**LOC100054601 (Xanthine dehydrogenase/oxidase), Equus caballus**

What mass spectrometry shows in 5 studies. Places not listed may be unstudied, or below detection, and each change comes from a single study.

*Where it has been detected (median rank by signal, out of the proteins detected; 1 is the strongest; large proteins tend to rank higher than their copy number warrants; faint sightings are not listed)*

- articular cartilage | no. 260 of 3000 (1 study)
- deep digital flexor tendon | no. 390 of 3900 (1 study)
- superficial digital flexor tendon | no. 420 of 4600 (1 study)
- common digital extensor tendon | no. 440 of 3800 (1 study)
- left atrium | no. 750 of 2800 (2 studies, 580 to 910)
- right atrium | no. 820 of 3000 (1 study)
- myofibroblasts | no. 940 of 3200 (1 study)
- left ventricle | no. 970 of 2700 (1 study)